## Oryza sativa RIBA1 (Probable bifunctional riboflavin biosynthesis protein RIBA 1, chloroplastic)

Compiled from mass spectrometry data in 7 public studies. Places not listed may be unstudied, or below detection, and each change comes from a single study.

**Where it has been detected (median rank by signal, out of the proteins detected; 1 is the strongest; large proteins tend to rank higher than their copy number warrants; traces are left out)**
leaf — rank 1800 of 6200 (5 studies, 370 to 3300)
seed — rank 1900 of 6000 (1 study)
shoot — rank 2700 of 4300 (1 study)
shoot (Oryza sativa with Rhizoctonia solani) — rank 2900 of 4300 (1 study)
seedling — rank 2900 of 4200 (1 study)